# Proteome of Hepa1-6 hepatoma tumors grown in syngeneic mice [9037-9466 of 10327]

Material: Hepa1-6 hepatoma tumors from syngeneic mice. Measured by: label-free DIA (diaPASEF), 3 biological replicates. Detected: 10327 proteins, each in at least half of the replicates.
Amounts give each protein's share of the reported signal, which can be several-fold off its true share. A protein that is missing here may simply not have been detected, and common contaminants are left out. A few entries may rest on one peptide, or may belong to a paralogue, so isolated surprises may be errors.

Haspin [Q9Z0R0]: 1.8 ppm; Dolk [Q8R2Y3]: 1.7 ppm; Fbxw4 [Q9JMJ2]: 1.7 ppm; Dnal1 [Q05A62]: 1.7 ppm, seen in 2 of 3; Atg9b [Q6EBV9]: 1.7 ppm; Pank1 [Q8K4K6]: 1.7 ppm; Stat4 [P42228]: 1.7 ppm; Itgb7 [P26011]: 1.7 ppm; Mospd1 [Q8VEL0]: 1.7 ppm, seen in 2 of 3; Rc3h2 [P0C090]: 1.7 ppm; Rnf4 [Q9QZS2]: 1.7 ppm; Spint1 [Q9R097]: 1.7 ppm.
Nod1 [Q8BHB0]: 1.7 ppm; Mex3b [Q69Z36]: 1.7 ppm; Tlr8 [P58682]: 1.7 ppm; Cdh7 [Q8BM92]: 1.7 ppm; Plb1 [Q3TTY0]: 1.7 ppm; Lin52 [Q8CD94]: 1.7 ppm; C2cd3 [Q52KB6]: 1.7 ppm; Zfp41 [Q02526]: 1.7 ppm; Ift70b [Q9CY00]: 1.7 ppm; Mettl18 [Q9CZ09]: 1.7 ppm; Srr [Q9QZX7]: 1.7 ppm; E2f8 [Q58FA4]: 1.7 ppm.
Efnb2 [P52800]: 1.7 ppm; Fcrla [Q920A9]: 1.7 ppm, seen in 2 of 3; Cenpi [Q8K1K4]: 1.7 ppm; Tmem184c [Q3TPR7]: 1.7 ppm; Ptprs [B0V2N1]: 1.7 ppm; Adhfe1 [Q8R0N6]: 1.7 ppm; Mier2 [Q3U3N0]: 1.7 ppm; Foxo3 [Q9WVH4]: 1.7 ppm; Rgl3 [Q3UYI5]: 1.7 ppm; Znf568 [E9PYI1]: 1.7 ppm; Rabl2 [E9Q9D5]: 1.7 ppm; Fam221a [Q8C790]: 1.7 ppm.
Abhd15 [Q5F2F2]: 1.7 ppm, seen in 2 of 3; Pcgf5 [Q3UK78]: 1.7 ppm; Gdf15 [Q9Z0J7]: 1.7 ppm; Rhoj [Q9ER71]: 1.7 ppm; Inpp5e [Q9JII1]: 1.7 ppm; Slc9a8 [Q8R4D1]: 1.7 ppm; Lpar1 [P61793]: 1.7 ppm; Zdhhc24 [Q6IR37]: 1.7 ppm; Rcan3 [Q9JKK0]: 1.7 ppm; Epha1 [Q60750]: 1.7 ppm, seen in 2 of 3; Sgo1 [Q9CXH7]: 1.7 ppm; Spsb2 [O88838]: 1.7 ppm.
Klhl18 [E9Q4F2]: 1.7 ppm; Spop [Q6ZWS8]: 1.7 ppm; Ska3 [Q8C263]: 1.7 ppm; Hhipl1 [Q14DK5]: 1.7 ppm; Slf2 [Q6P9P0]: 1.7 ppm; S100b [P50114]: 1.7 ppm; Depdc7 [Q91WS7]: 1.7 ppm; Dph3 [Q8K0W9]: 1.7 ppm; Zkscan3 [Q91VW9]: 1.7 ppm; Ncoa7 [Q6DFV7]: 1.7 ppm; Llph [Q9D945]: 1.7 ppm; Panx1 [Q9JIP4]: 1.7 ppm.
Zfand5 [O88878]: 1.7 ppm; Nufip1 [Q9QXX8]: 1.7 ppm; Acap1 [Q8K2H4]: 1.7 ppm; Rnf8 [Q8VC56]: 1.7 ppm; Tlnrd1 [Q9ERE8]: 1.7 ppm; Snapc3 [Q9D2C9]: 1.7 ppm; Dgcr2 [P98154]: 1.7 ppm; Nectin1 [Q9JKF6]: 1.7 ppm; Cytip [Q91VY6]: 1.7 ppm; Mdfic [Q8BX65]: 1.7 ppm; Itm2a [Q61500]: 1.7 ppm, seen in 2 of 3; Acan [Q61282]: 1.7 ppm.
Napepld [Q8BH82]: 1.7 ppm; Ndst2 [P52850]: 1.7 ppm; Mansc1 [Q9CR33]: 1.6 ppm, seen in 2 of 3; Setd1b [Q8CFT2]: 1.6 ppm; Spire1 [Q52KF3]: 1.6 ppm; Rnf5 [O35445]: 1.6 ppm; Aldh3b2 [E9Q3E1]: 1.6 ppm; Tmem138 [Q9D6G5]: 1.6 ppm; Phkg2 [Q9DB30]: 1.6 ppm; Pip5k1b [P70181]: 1.6 ppm; Hnf1b [P27889]: 1.6 ppm; Cdc14a [Q6GQT0]: 1.6 ppm.
Coq10b [Q3THF9]: 1.6 ppm; Top3a [O70157]: 1.6 ppm; Plet1 [Q8VEN2]: 1.6 ppm; Lama2 [Q60675]: 1.6 ppm; Nudt15 [Q8BG93]: 1.6 ppm; Rhbdf2 [Q80WQ6]: 1.6 ppm; Dcx [O88809]: 1.6 ppm, seen in 2 of 3; Gstcd [Q5RL51]: 1.6 ppm; Amotl2 [Q8K371]: 1.6 ppm; Calhm6 [Q8C9E8]: 1.6 ppm; Rem2 [Q8VEL9]: 1.6 ppm; Angel1 [Q8VCU0]: 1.6 ppm.
Cd2 [P08920]: 1.6 ppm, seen in 2 of 3; Fbxl3 [Q8C4V4]: 1.6 ppm; Rassf4 [Q8CB96]: 1.6 ppm; Ppm1l [Q8BHN0]: 1.6 ppm; Xlr [P05531]: 1.6 ppm, seen in 2 of 3; Usp20 [Q8C6M1]: 1.6 ppm; Tbc1d32 [Q3URV1]: 1.6 ppm; Angptl6 [Q8R0Z6]: 1.6 ppm, seen in 2 of 3; Styk1 [Q6J9G1]: 1.6 ppm; Grb10 [Q60760]: 1.6 ppm; Paxx [Q8K0Y7]: 1.6 ppm; Usp13 [Q5BKP2]: 1.6 ppm.
Id3 [P41133]: 1.6 ppm; Tnfaip3 [Q60769]: 1.6 ppm; Elapor2 [Q3UZV7]: 1.6 ppm; Nav3 [Q80TN7]: 1.6 ppm; Fancg [Q9EQR6]: 1.6 ppm; Six5 [P70178]: 1.6 ppm; Gulo [P58710]: 1.6 ppm; Eurl [Q9D7G4]: 1.6 ppm; Pdpn [Q62011]: 1.6 ppm; Wsb2 [O54929]: 1.6 ppm; Bmf [Q91ZE9]: 1.6 ppm; Dgcr6 [O35347]: 1.6 ppm.
Zhx3 [Q8C0Q2]: 1.6 ppm; Q9DAY5 (UPF0669 protein C6orf120 homolog): 1.6 ppm; Bcl3 [Q9Z2F6]: 1.6 ppm; Klhdc10 [Q6PAR0]: 1.6 ppm; Lims2 [Q91XD2]: 1.6 ppm; Atf6 [F6VAN0]: 1.6 ppm; Setdb2 [Q8C267]: 1.6 ppm; Mtmr4 [Q91XS1]: 1.6 ppm; Chi3l1 [Q61362]: 1.6 ppm; Znf182 [Q6P560]: 1.6 ppm; Zbtb9 [Q8CDC7]: 1.6 ppm; Dnaaf9 [Q7TT23]: 1.6 ppm.
Btbd9 [Q8C726]: 1.6 ppm; Pcbp3 [P57722]: 1.6 ppm; Smim15 [Q3UTD9]: 1.6 ppm; Atp13a2 [Q9CTG6]: 1.6 ppm; Cenpu [Q8C4M7]: 1.6 ppm; Efcab7 [Q8VDY4]: 1.6 ppm; Mllt10 [O54826]: 1.6 ppm; Hic1 [Q9R1Y5]: 1.6 ppm; Bicral [Q8CHH5]: 1.6 ppm; Snapc1 [Q8K0S9]: 1.6 ppm; Saa1 [P05366]: 1.6 ppm, seen in 2 of 3; Sfi1 [Q3UZY0]: 1.6 ppm.
Rundc3b [Q6PDC0]: 1.6 ppm; Senp5 [Q6NXL6]: 1.6 ppm; Ift122 [Q6NWV3]: 1.6 ppm; Dcbld1 [Q9D4J3]: 1.6 ppm; Tcp11l1 [Q8BTG3]: 1.6 ppm; Plekhg5 [Q66T02]: 1.6 ppm; Phf20 [Q8BLG0]: 1.6 ppm; Adra2a [Q01338]: 1.6 ppm; Lrrk2 [Q5S006]: 1.6 ppm; Taf1a [P97357]: 1.6 ppm; Cntrl [A2AL36]: 1.6 ppm; Espn [Q9ET47]: 1.6 ppm.
Skp2 [Q9Z0Z3]: 1.6 ppm; Neil3 [Q8K203]: 1.6 ppm; Ccnd2 [P30280]: 1.6 ppm; Suv39h2 [Q9EQQ0]: 1.6 ppm; Mid1 [O70583]: 1.6 ppm; Atp10a [O54827]: 1.6 ppm; Tfpi [O54819]: 1.5 ppm; Poll [Q9QXE2]: 1.5 ppm; Fbxo31 [Q3TQF0]: 1.5 ppm; Stfa1 [P35175]: 1.5 ppm; Prss57 [Q14B24]: 1.5 ppm, seen in 2 of 3; Wdr54 [Q9R0D8]: 1.5 ppm.
Tcf12 [Q61286]: 1.5 ppm; Slc28a3 [Q9ERH8]: 1.5 ppm; Npat [Q8BMA5]: 1.5 ppm; Ttc8 [Q8VD72]: 1.5 ppm; Cavin4 [A2AMM0]: 1.5 ppm, seen in 2 of 3; Havcr2 [Q8VIM0]: 1.5 ppm; Ift20 [Q61025]: 1.5 ppm; Ebf3 [O08791]: 1.5 ppm; Mtnap1 [Q6PIX9]: 1.5 ppm; Znf296 [E9Q6W4]: 1.5 ppm, seen in 2 of 3; Plpp5 [Q3UMZ3]: 1.5 ppm; Kmo [Q91WN4]: 1.5 ppm.
Cd300lg [Q1ERP8]: 1.5 ppm; Prmt2 [Q9R144]: 1.5 ppm, seen in 2 of 3; Gkap1 [Q9JMB0]: 1.5 ppm; Resf1 [Q5DTW7]: 1.5 ppm; Klrb1a/Klrb1b [P27811]: 1.5 ppm; Kctd13 [Q8BGV7]: 1.5 ppm; Tpgs1 [Q99MS8]: 1.5 ppm; Pomt2 [Q8BGQ4]: 1.5 ppm; Klhl1 [Q9JI74]: 1.5 ppm; Phlpp1 [Q8CHE4]: 1.5 ppm; Ptpro [E9Q612]: 1.5 ppm; Rnf19b [A2A7Q9]: 1.5 ppm.
Ttn [A2ASS6]: 1.5 ppm; Znf583 [Q3V080]: 1.5 ppm; Cldn12 [Q9ET43]: 1.5 ppm; Znf250 [Q7TNU6]: 1.5 ppm; Fas [P25446]: 1.5 ppm; Mfsd12 [Q3U481]: 1.5 ppm; H2bc14/H2bc18 [P10854]: 1.5 ppm; Tlr4 [Q9QUK6]: 1.5 ppm; Tnrc18 [Q80WC3]: 1.5 ppm; Igf1 [P05017]: 1.5 ppm, seen in 2 of 3; Limk1 [P53668]: 1.5 ppm; Zap70 [P43404]: 1.5 ppm.
Smtnl2 [Q8CI12]: 1.5 ppm; Mbp [P04370]: 1.5 ppm; Nefh [P19246]: 1.5 ppm; Custos [Q3UY34]: 1.5 ppm; Fancb [Q5XJY6]: 1.5 ppm; Trim8 [Q99PJ2]: 1.5 ppm; Prx [O55103]: 1.5 ppm; Hbegf [Q06186]: 1.5 ppm; Kmt5c [Q6Q783]: 1.5 ppm; Uba52 [P62984]: 1.5 ppm; Gpr171 [Q8BG55]: 1.5 ppm; Stfa2 [P35174]: 1.5 ppm.
Ginm1 [Q91WR6]: 1.5 ppm; Slc66a1 [Q8C4N4]: 1.5 ppm; Slx1b [Q8BX32]: 1.5 ppm; Retn [Q99P87]: 1.5 ppm, seen in 2 of 3; Slc25a42 [Q8R0Y8]: 1.5 ppm; Trim54 [Q9ERP3]: 1.5 ppm; Msl3 [Q9WVG9]: 1.5 ppm; Eif4ebp1 [Q60876]: 1.5 ppm; Prickle2 [Q80Y24]: 1.5 ppm, seen in 2 of 3; Scarf2 [P59222]: 1.5 ppm; Mcub [Q810S1]: 1.5 ppm; Mettl23 [A2AA28]: 1.5 ppm.
Arhgap26 [Q6ZQ82]: 1.5 ppm; Metrnl [Q8VE43]: 1.5 ppm; Adh7 [Q64437]: 1.5 ppm; Fbxo46 [Q8BG80]: 1.4 ppm; Znf608 [Q56A10]: 1.4 ppm; Cklf [Q9DAS1]: 1.4 ppm, seen in 2 of 3; Mvb12b [Q6KAU4]: 1.4 ppm; Paqr4 [Q9JJE4]: 1.4 ppm; Znf146 [Q8BQN6]: 1.4 ppm; Nebl [Q9DC07]: 1.4 ppm; Ptgir [P43252]: 1.4 ppm; D3Ertd751e [Q8BGN2]: 1.4 ppm.
Rapgef4 [Q9EQZ6]: 1.4 ppm, seen in 2 of 3; Atpsckmt [Q9D1Z3]: 1.4 ppm; Snrnp48 [Q9D361]: 1.4 ppm; Slc25a26 [Q5U680]: 1.4 ppm; Dnah12 [Q3V0Q1]: 1.4 ppm, seen in 2 of 3; Znf667 [Q2TL60]: 1.4 ppm; Blnk [Q9QUN3]: 1.4 ppm; Otud5 [Q3U2S4]: 1.4 ppm; Abca7 [Q91V24]: 1.4 ppm; Fst [P47931]: 1.4 ppm; Atrnl1 [Q6A051]: 1.4 ppm; Gzf1 [Q4VBD9]: 1.4 ppm.
Arhgap24 [Q8C4V1]: 1.4 ppm; Ahi1 [Q8K3E5]: 1.4 ppm, seen in 2 of 3; Lrrc4b [P0C192]: 1.4 ppm, seen in 2 of 3; Rit1 [P70426]: 1.4 ppm; Znf827 [Q505G8]: 1.4 ppm; Map2k5 [Q9WVS7]: 1.4 ppm; P4ha3 [Q6W3F0]: 1.4 ppm; Rcsd1 [Q3UZA1]: 1.4 ppm; Spata2 [Q8K004]: 1.4 ppm; Clspn [Q80YR7]: 1.4 ppm; Ltbr [P50284]: 1.4 ppm; Arxes1/Arxes2 [C0HK79]: 1.4 ppm.
Znf12 [Q7TSI0]: 1.4 ppm; C1qtnf3 [Q9ES30]: 1.4 ppm; Muc4 [Q8JZM8]: 1.4 ppm; Gmpr [Q9DCZ1]: 1.4 ppm; Pde5a [Q8CG03]: 1.4 ppm; Dnase1l3 [O55070]: 1.4 ppm, seen in 2 of 3; Rtn4rl2 [Q7M6Z0]: 1.4 ppm; Arhgap42 [B2RQE8]: 1.4 ppm; Q91Z58 (Uncharacterized protein C6orf132 homolog): 1.4 ppm; Slc16a13 [Q8CE94]: 1.4 ppm, seen in 2 of 3; TCAIM [Q66JZ4]: 1.4 ppm; P01750 (Ig heavy chain V region 102): 1.4 ppm.
Tma7 [Q8K003]: 1.4 ppm, seen in 2 of 3; Dqx1 [Q924H9]: 1.4 ppm; Cerk [Q8K4Q7]: 1.4 ppm; Gpn2 [Q8VEJ1]: 1.4 ppm; P2ry6 [Q9ERK9]: 1.4 ppm; Zmym5 [Q3U2E2]: 1.4 ppm; Kel [Q9EQF2]: 1.4 ppm; Styx [Q60969]: 1.4 ppm; Mynn [Q99MD8]: 1.4 ppm; Rccd1 [Q8BTU7]: 1.4 ppm; Slc25a29 [Q8BL03]: 1.4 ppm, seen in 2 of 3; Mtfr2 [Q8VED8]: 1.4 ppm.
Sppl2b [Q3TD49]: 1.4 ppm; Ncoa1 [P70365]: 1.4 ppm; Gsdme [Q9Z2D3]: 1.4 ppm; Tmem39a [Q9CYC3]: 1.4 ppm; Rnf41 [Q8BH75]: 1.4 ppm; Arhgap39 [P59281]: 1.4 ppm; Abtb2 [Q7TQI7]: 1.4 ppm; Ripor2 [Q80U16]: 1.4 ppm, seen in 2 of 3; Sall1 [Q9ER74]: 1.4 ppm; Rnf166 [Q3U9F6]: 1.4 ppm; Fbxo9 [Q8BK06]: 1.4 ppm; Abhd18 [Q8C1A9]: 1.4 ppm, seen in 2 of 3.
Fxyd1 [Q9Z239]: 1.4 ppm, seen in 2 of 3; Kif7 [B7ZNG0]: 1.4 ppm; Znf532 [Q6NXK2]: 1.4 ppm; Armcx1 [Q9CX83]: 1.4 ppm; P01626 (Ig kappa chain V-II region MOPC 167): 1.4 ppm; Cebpg [P53568]: 1.4 ppm; Pik3ip1 [Q7TMJ8]: 1.4 ppm; Enkd1 [Q7TSV9]: 1.4 ppm; Ighv1-84 [P06327]: 1.4 ppm, seen in 2 of 3; Tnfrsf9 [P20334]: 1.4 ppm; Evc [P57680]: 1.4 ppm, seen in 2 of 3; Lins1 [Q3U1D0]: 1.4 ppm.
Kdm6b [Q5NCY0]: 1.4 ppm; Tmub2 [Q3V209]: 1.4 ppm; Plcb2 [A3KGF7]: 1.4 ppm; Lpar2 [Q9JL06]: 1.4 ppm; Bcor [Q8CGN4]: 1.4 ppm; Adgra2 [Q91ZV8]: 1.4 ppm; Znf276 [Q8CE64]: 1.3 ppm; Chn1 [Q91V57]: 1.3 ppm; S100g [P97816]: 1.3 ppm, seen in 2 of 3; Gli3 [Q61602]: 1.3 ppm; Lyrm7 [Q9DA03]: 1.3 ppm; Cd86 [P42082]: 1.3 ppm.
Cry2 [Q9R194]: 1.3 ppm; Prnd [Q9QUG3]: 1.3 ppm, seen in 2 of 3; Pias3 [O54714]: 1.3 ppm; Syde1 [Q9DBZ9]: 1.3 ppm; Znf629 [Q6A085]: 1.3 ppm; Prrx1 [P63013]: 1.3 ppm; Marcksl1 [P28667]: 1.3 ppm; Sh2b3 [O09039]: 1.3 ppm; P01643 (Ig kappa chain V-V region MOPC 173): 1.3 ppm; Rfxap [Q8VCG9]: 1.3 ppm; Wdr35 [Q8BND3]: 1.3 ppm; Bicc1 [Q99MQ1]: 1.3 ppm.
Abcg3 [Q99P81]: 1.3 ppm; Cldn1 [O88551]: 1.3 ppm; Pik3r5 [Q5SW28]: 1.3 ppm; Poc1b [Q8BHD1]: 1.3 ppm; Cluap1 [Q8R3P7]: 1.3 ppm; Gulp1 [Q8K2A1]: 1.3 ppm; Gramd1b [Q80TI0]: 1.3 ppm, seen in 2 of 3; Adprm [Q99KS6]: 1.3 ppm; Dynll2 [Q9D0M5]: 1.3 ppm; Mplkip [Q9D011]: 1.3 ppm; Fgd4 [Q91ZT5]: 1.3 ppm; Evi2a [P20934]: 1.3 ppm.
Rrad [O88667]: 1.3 ppm, seen in 2 of 3; Spp1 [P10923]: 1.3 ppm; Tbc1d8 [Q9Z1A9]: 1.3 ppm; Prkcg [P63318]: 1.3 ppm, seen in 2 of 3; Dagla [Q6WQJ1]: 1.3 ppm; Sspo [Q8CG65]: 1.3 ppm; Rgn [Q64374]: 1.3 ppm; Rasgef1b [Q8JZL7]: 1.3 ppm; Pilra [Q2YFS3]: 1.3 ppm; Arhgef37 [A1IGU4]: 1.3 ppm; Slc9a7 [Q8BLV3]: 1.3 ppm, seen in 2 of 3; Galnt6 [Q8C7U7]: 1.3 ppm.
Trim7 [Q923T7]: 1.3 ppm, seen in 2 of 3; Whamm [Q571B6]: 1.3 ppm; Zc3h8 [Q9JJ48]: 1.3 ppm; Pdilt [Q9DAN1]: 1.3 ppm; Cr2 [P19070]: 1.3 ppm, seen in 2 of 3; Adgrg3 [Q8R0T6]: 1.3 ppm; Pag1 [Q3U1F9]: 1.3 ppm; Leng9 [Q8BTN6]: 1.3 ppm; Mtmr11 [Q3V1L6]: 1.3 ppm; Gbgt1 [Q8VI38]: 1.3 ppm; Atg14 [Q8CDJ3]: 1.3 ppm; Mturn [Q8CGA4]: 1.3 ppm.
Fbxl19 [Q6PB97]: 1.3 ppm; Diaph3 [Q9Z207]: 1.3 ppm; Klhl36 [Q8R124]: 1.3 ppm; Ces2c [Q91WG0]: 1.3 ppm; Ttll4 [Q80UG8]: 1.3 ppm; Mbd4 [Q9Z2D7]: 1.3 ppm, seen in 2 of 3; Klhdc3 [Q8VEM9]: 1.3 ppm; Mgarp [Q8VI64]: 1.3 ppm; Pinx1 [Q9CZX5]: 1.3 ppm; Ptgs2 [Q05769]: 1.3 ppm; Tlr5 [Q9JLF7]: 1.3 ppm; Zfp646 [Q6NV66]: 1.3 ppm.
Mier3 [Q3UHF3]: 1.3 ppm; Ift81 [O35594]: 1.3 ppm; Sulf2 [Q8CFG0]: 1.3 ppm; Igh-VJ558 [P01758]: 1.3 ppm; Inip [Q3TXT3]: 1.3 ppm; Rfesd [Q8K2P6]: 1.3 ppm; Slc11a1 [P41251]: 1.3 ppm; Trmt2b [Q8BQJ6]: 1.3 ppm; Uqcc6 [Q8BTC1]: 1.3 ppm; Q8VCE4 (Uncharacterized protein C9orf40 homolog): 1.3 ppm; Scn8a [Q9WTU3]: 1.3 ppm; Lrrcc1 [Q69ZB0]: 1.3 ppm.
Psen2 [Q61144]: 1.3 ppm; Cenps [Q9D084]: 1.3 ppm; Fhip2b [Q80YR2]: 1.3 ppm; Fosl1 [P48755]: 1.3 ppm; Fam117b [Q3U3E2]: 1.3 ppm; Egr1 [P08046]: 1.3 ppm; Afmid [Q8K4H1]: 1.3 ppm; Stk17b [Q8BG48]: 1.3 ppm; Aste1 [Q8BIR2]: 1.3 ppm; Cd8b [P10300]: 1.3 ppm; Tubg2 [Q8VCK3]: 1.2 ppm; Tmem94 [Q7TSH8]: 1.2 ppm.
Mcm10 [Q0VBD2]: 1.2 ppm; Ccn4 [O54775]: 1.2 ppm; Mettl15 [Q9DCL4]: 1.2 ppm; Flrt3 [Q8BGT1]: 1.2 ppm; Slc19a2 [Q9EQN9]: 1.2 ppm; Cacnb3 [P54285]: 1.2 ppm; Wdsub1 [Q9D0I6]: 1.2 ppm; Sfmbt1 [Q9JMD1]: 1.2 ppm; Rxylt1 [Q8VDX6]: 1.2 ppm; B9d2 [Q3UK10]: 1.2 ppm; Polm [Q9JIW4]: 1.2 ppm; Ksr1 [Q61097]: 1.2 ppm.
Nefl [P08551]: 1.2 ppm; P2rx6 [O54803]: 1.2 ppm; Ankrd26 [Q811D2]: 1.2 ppm; Catsperg2 [C6KI89]: 1.2 ppm; Lbh [Q9CX60]: 1.2 ppm; Elf4 [Q9Z2U4]: 1.2 ppm; Mex3c [Q05A36]: 1.2 ppm; Csgalnact1 [Q8BJQ9]: 1.2 ppm; Adck2 [Q6NSR3]: 1.2 ppm; Nudt13 [Q8JZU0]: 1.2 ppm.